Fhip2a (FHF complex subunit HOOK interacting protein 2A) in Mus musculus

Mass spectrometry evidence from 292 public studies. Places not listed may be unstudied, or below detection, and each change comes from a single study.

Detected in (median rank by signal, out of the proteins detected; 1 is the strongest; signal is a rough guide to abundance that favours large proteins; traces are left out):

* γδT17 cells | rank 640 of 6100 (1 study)
* lung fibroblasts | rank 1600 of 7100 (1 study)
* B16-F10 cells | rank 1800 of 7400 (1 study)
* primary neurons | rank 2100 of 9200 (1 study)
* liver sinusoidal endothelial cells | rank 1800 of 6500 (1 study)
* embryo head | rank 2100 of 7400 (1 study)
* pancreas | rank 2100 of 7400 (2 studies, 1900 to 2400)
* synovial fluid cells | rank 1400 of 3100 (1 study)
* hepatocytes | rank 2200 of 7600 (3 studies, 2200 to 3500)
* midbrain | rank 1800 of 5100 (1 study)
* tenocytes | rank 2000 of 6200 (1 study)
* bone marrow neutrophils | rank 1700 of 4000 (3 studies, 1400 to 2600)
* paw skin | rank 2300 of 6900 (2 studies, 1800 to 2800)
* lung neutrophils | rank 1800 of 4200 (1 study)
* glomeruli | rank 2900 of 9700 (1 study)
* Hoxb8-derived neutrophils | rank 1900 of 3900 (1 study)
* fibroblasts | rank 2700 of 7900 (1 study)
* aorta | rank 2100 of 4800 (1 study)
* ovary | rank 2600 of 6900 (2 studies, 1400 to 3800)
* astrocytes | rank 2600 of 6800 (2 studies, 840 to 4300)
* bone marrow | rank 2800 of 7600 (2 studies, 2600 to 2900)
* dorsal root ganglion | rank 2800 of 7900 (3 studies, 1200 to 3000)
* MIN6 cells | rank 1700 of 3000 (1 study)
* muscle stem cells | rank 2600 of 6900 (1 study)
* LLC cells | rank 2400 of 5500 (1 study)
* pancreatic islets | rank 2700 of 7200 (4 studies, 2300 to 3600)
* liver endothelial cells | rank 2100 of 4100 (1 study)
* NSC-34 cells | rank 2600 of 6300 (1 study)
* kidney glomerulus | rank 3100 of 8800 (1 study)
* gonadal white adipocytes | rank 2900 of 7600 (1 study)
* hepatoma cells | rank 3100 of 8600 (1 study)
* thoracic aorta | rank 3000 of 7900 (1 study)
* reticulocytes | rank 1800 of 2700 (1 study)
* cerebral cortex | rank 2900 of 7000 (5 studies, 2600 to 4200)
* brain endothelial cells | rank 2800 of 6400 (2 studies, 2700 to 3000)
* ML-1 cells | rank 3000 of 7000 (1 study)
* Paneth cells | rank 2400 of 4600 (1 study)
* iKras PDAC cells | rank 2500 of 5100 (1 study)
* embryonic stem cells | rank 2800 of 6100 (9 studies, middle half 2100 to 3600)
* Paneth cells (Mus musculus with Salmonella enterica) | rank 2400 of 4600 (1 study)
* testis | rank 3000 of 7200 (5 studies, 2300 to 5300)
* embryonic fibroblasts | rank 3000 of 6800 (14 studies, middle half 2900 to 3500)
* RAW264.7 cells | rank 2700 of 5700 (2 studies, 1100 to 4300)
* tendon | rank 2200 of 3600 (1 study)
* thalamus | rank 3400 of 8800 (1 study)
* skin fibroblasts | rank 2700 of 5400 (1 study)
* liver | rank 2800 of 5700 (49 studies, middle half 2300 to 3200)
* podocytes | rank 3200 of 7400 (1 study)
* granulosa cells | rank 2100 of 3200 (1 study)
* colon epithelial cells | rank 3300 of 7700 (1 study)
* brown adipose tissue | rank 2700 of 5300 (3 studies, 1400 to 4600)
* AML12 cells | rank 2400 of 4100 (3 studies, 2300 to 2600)
* cortex | rank 2800 of 5400 (2 studies)
* naive CD4+ T cells | rank 2500 of 4200 (2 studies, 2200 to 2700)
* round spermatids | rank 3000 of 6100 (2 studies, 2200 to 3800)
* cortical astrocytes | rank 3100 of 6500 (1 study)
* N9 microglia | rank 3100 of 6300 (1 study)
* C2C12 cells | rank 3000 of 6100 (2 studies, 2500 to 3500)
* forebrain excitatory neurons | rank 2600 of 4700 (1 study)
* B16 cells | rank 2900 of 5600 (1 study)
* thymus | rank 3500 of 7900 (2 studies, 3400 to 3500)
* submandibular gland | rank 2400 of 3900 (1 study)
* bone marrow monocytes | rank 2500 of 4100 (1 study)
* neocortex | rank 2800 of 5100 (1 study)
* pericytes | rank 2800 of 5000 (1 study)
* activated CD4+ T cells | rank 2600 of 4400 (1 study)
* embryonic cerebral cortex | rank 3100 of 6200 (2 studies, 3000 to 3300)
* lung | rank 3300 of 6800 (10 studies, middle half 2900 to 3600)
* cortical neurons | rank 3200 of 6500 (4 studies, 2500 to 4100)
* spleen | rank 3600 of 8200 (6 studies, 3100 to 5600)
* bone marrow-derived macrophages | rank 3200 of 6300 (6 studies, 2600 to 3800)
* neural retina | rank 3200 of 6200 (2 studies, 2900 to 3500)
* lung adenocarcinoma cells | rank 3000 of 5500 (1 study)
* cortical neurons (Mus musculus with West Nile virus) | rank 2900 of 4800 (1 study)
* prefrontal cortex | rank 3200 of 6200 (3 studies, 3200 to 3500)
* adipose tissue | rank 3300 of 6500 (1 study)
* epididymal white adipose tissue | rank 3400 of 6700 (2 studies, 2600 to 4100)
* sublingual gland | rank 2600 of 3900 (1 study)
* retina | rank 3400 of 6700 (4 studies, 2100 to 4700)
* cerebellum | rank 3300 of 6000 (3 studies, 3000 to 3900)
* small intestine | rank 3500 of 6900 (1 study)
* diaphragm | rank 3300 of 6100 (1 study)
* femur | rank 3300 of 6200 (1 study)
* mIMCD3 cells | rank 3200 of 5400 (1 study)
* NIH-3T3 cells | rank 3400 of 6200 (4 studies, 3200 to 4300)
* Hepa 1-6 cells | rank 3800 of 7800 (1 study)
* striatum | rank 3300 of 5700 (5 studies, 1900 to 4900)
* AML cells | rank 3200 of 5600 (1 study)
* primary hepatocytes | rank 3000 of 4900 (2 studies, 3000 to 3100)
* jejunum | rank 3800 of 7600 (2 studies, 2800 to 4800)
* Th2 cells | rank 3700 of 7200 (1 study)
* forearm bone | rank 3500 of 6400 (1 study)
* brain | rank 3600 of 6600 (19 studies, middle half 3300 to 4000)
* Ba/F3 cells | rank 3200 of 5300 (2 studies, 2800 to 3600)
* spinal cord macrophages | rank 4000 of 8400 (1 study)
* blood progenitor cells | rank 4000 of 8300 (1 study)
* IMG microglial cells | rank 4000 of 8100 (1 study)
* B cells | rank 3600 of 6800 (2 studies, 3100 to 4200)
* macrophages | rank 3300 of 5500 (2 studies, 2800 to 3800)
* CD8+ T cells | rank 3700 of 6800 (7 studies, 820 to 4500)
* natural killer cells | rank 3000 of 4600 (1 study)
* kidney | rank 3900 of 7400 (7 studies, 3200 to 5000)
* hippocampus | rank 3700 of 6800 (9 studies, middle half 3200 to 3800)
* lung tumor | rank 3400 of 5500 (1 study)
* E0771 cells | rank 3500 of 6000 (1 study)
* pancreatic cancer cells | rank 3800 of 7100 (1 study)
* leukemia stem cells | rank 3500 of 6100 (2 studies, 2200 to 4900)
* CD4+ T cells | rank 3900 of 7100 (5 studies, 3300 to 4900)
* anterior presomitic mesoderm | rank 4000 of 7500 (1 study)
* spinal cord stem cell cultures | rank 4100 of 7700 (1 study)
* LM3 cells | rank 3600 of 5800 (1 study)
* somites | rank 4100 of 7500 (1 study)
* peritoneal macrophages | rank 3900 of 6800 (1 study)
* activated B cells | rank 4100 of 7800 (2 studies, 3400 to 4900)
* peritoneal mast cells | rank 3200 of 4700 (1 study)
* nucleus accumbens | rank 3500 of 5400 (1 study)
* cytotoxic T cells | rank 3900 of 6800 (3 studies, 3700 to 4000)
* colon | rank 4300 of 8200 (4 studies, 2200 to 4600)
* peritoneal exudate cells | rank 3300 of 4700 (1 study)
* cultured microglia | rank 4100 of 7000 (1 study)
* spinal cord neural stem cells | rank 3500 of 5400 (1 study)
* Th17 cells | rank 3800 of 6000 (1 study)
* lymph node T cells | rank 4100 of 7000 (1 study)
* T cells | rank 4000 of 6800 (2 studies, 3900 to 4100)
* primary myoblasts | rank 3800 of 6000 (1 study)
* small cell lung cancer cells | rank 3700 of 5700 (1 study)
* sciatic nerve | rank 4100 of 7000 (3 studies, 3800 to 4500)
* subcutaneous white adipose tissue | rank 4100 of 6900 (2 studies, 3700 to 4400)
* pelvis | rank 3800 of 6100 (1 study)
* bEnd.3 cells | rank 3600 of 5300 (2 studies, 3400 to 3700)
* cardiac outflow tract | rank 3900 of 6200 (1 study)
* BV-2 cells | rank 4500 of 8100 (1 study)
* forebrain | rank 4400 of 7600 (1 study)
* hippocampal neurons | rank 4300 of 7300 (2 studies, 3600 to 5100)
* subcutaneous adipose tissue | rank 4700 of 8700 (1 study)
* pluripotent stem cells | rank 4300 of 7000 (1 study)
* gonadal adipose tissue | rank 4100 of 6400 (1 study)
* posterior presomitic mesoderm | rank 4400 of 7400 (1 study)
* blood myeloid cells | rank 4000 of 6000 (1 study)
* large intestine | rank 4400 of 7300 (1 study)
* immortalized bone marrow-derived macrophages | rank 4100 of 6300 (1 study)
* visceral adipose tissue | rank 4900 of 8700 (1 study)
* intestine | rank 4700 of 7600 (3 studies, 2800 to 5300)
* MutuDC cells | rank 4300 of 6400 (1 study)
* hypothalamus | rank 4300 of 6300 (3 studies, 3800 to 4400)
* stomach | rank 4700 of 7700 (3 studies, 3600 to 4800)
* spermatogonia | rank 4800 of 7300 (1 study)
* microglia | rank 5000 of 7400 (3 studies, 3700 to 6700)

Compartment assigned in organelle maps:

* cytosol | E14TG2a cells
* cytoplasm | liver

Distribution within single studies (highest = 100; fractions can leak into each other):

* liver 100, brain 86, kidney 51
* paw skin 100, dorsal root ganglion 56, dorsal spinal cord 42, sciatic nerve 26
* fractions of 4T1 cells: large extracellular vesicles 100, blebbisomes 72, small extracellular vesicles 48, 2800 g pellet 44, down to motile vesicles 21

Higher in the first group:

* primary B cells from mouse lymph nodes | MYCi361 vs untreated, both activated | 2.1× (n=3)
* cultured mouse cells with wild-type ZNG1 | Beng50 vs untreated, wild-type cells | quantified only in WT Beng50 (n=4)
* cultured mouse cells with mutant ZNG1 vs cultured mouse cells with wild-type ZNG1 | ZNG1 mutant vs wild type, both with Beng50 | 1.9× (n=4)
* mouse embryonic fibroblasts and early iPSC colonies during reprogramming with Yamanaka factors | day 3 vs day 0 of reprogramming, CYLD-deficient | 2.2× (n=3)
* neutrophils differentiated from mouse Hoxb8 cells for 4 days vs mouse Hoxb8 cell-derived progenitors, before differentiation | day 4 neutrophils vs day 0 progenitors, control cells | 3.6× (n=3)
* J774.2 mouse macrophage cells | Mycobacterium tuberculosis infection (MOI 5, 24 h) vs uninfected | 2.7× (n=3)
* mouse kidney medullary (KM) cells | ethanol vs untreated, in wild-type cells | quantified only in WT EtOH (n=3)
* mouse MH22a hepatoma cells | tirapazamine-resistant subline (kept in 5 µM tirapazamine) vs parental line | 1.4× (n=3)
* neocortex lysate of CD-1 mice | E15.5 vs E14 | 1.7× (n=3)
* primary hepatocytes isolated from liver of adult male C57BL/6NTac mice and 2D-cultured vs liver of adult male C57BL/6NTac mice | 24 h 2D culture of primary hepatocytes vs whole liver | 2.8× (n=8)

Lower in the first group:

* primary B cells from mouse lymph nodes | activated vs naive | 4.5× (n=3)
* CD8+ T cells from wild-type mice | CD3/CD28 stimulation for 48 h vs not stimulated, Foxk1 knockout | 1.9× (n=4)
* EpCAM+ colonic epithelial cells sorted from distal colon of C57BL/6 mice | wild-type C. rodentium-attached cells (6 dpi) vs uninfected | 5.4× (n=3)
* EpCAM+ colonic epithelial cells sorted from distal colon of C57BL/6 mice | CRM12 C. rodentium-attached cells (6 dpi) vs uninfected | 4.3× (n=3)
* mouse embryonic fibroblasts and early iPSC colonies during reprogramming with Yamanaka factors | CYLD-deficient vs wild-type, day 4 of reprogramming | 1.5× (n=3)
* mouse E14Tg2a embryonic stem cells | 2iL to serum/LIF for 3 days vs 2iL | quantified only in 2iL ground state (n=3)
* kidney of C57BL/6J mice | 4 weeks vs 1 week of age | 1.6× (n=10)
* matrix vesicles isolated from extracellular matrix of MC3T3-E1 mouse osteoblast cultures | day 21 vs day 7 of osteogenic differentiation | 2.4× (n=3)
* pancreas of mice | cerulein-induced acute pancreatitis vs sham | 1.5× (n=6)

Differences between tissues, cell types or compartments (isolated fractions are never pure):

* extracellular vesicles from mouse 4T1 breast cancer cells | MoVes vs large EVs | 5.5× lower (n=3)
* Mus musculus bone marrow monocytes | CD11b-high vs CD11b-low precursors, both from control mice | 1.6× higher (n=4)
* Mus musculus | kidney vs brain | 1.7× lower (n=2)
* Mus musculus nuclear extract | kidney vs liver, ZT4 | 3.6× lower (n=3)
* Mus musculus nuclear extract | kidney vs liver, ZT7 | 3.1× lower (n=3)
* Mus musculus | liver vs brain | 1.7× higher (n=2)
* Mus musculus nuclear extract | lung vs liver, ZT7 | 1.5× lower (n=3)
* mouse neural stem cells | nucleus vs cytosol | 1.7× lower (n=4)
* Mus musculus | pDC vs cDC1 | 2.7× higher (n=4)
* Mus musculus | pDC vs cDC2 | 1.7× higher (n=4)

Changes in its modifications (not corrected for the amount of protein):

* S190 phosphorylation (Q8CDM8): cultured hippocampal neurons from mouse embryos (DIV21) | high KCl (56 mM, 5 min) vs low KCl (5.6 mM, 5 min) | 1.4× higher (n=4)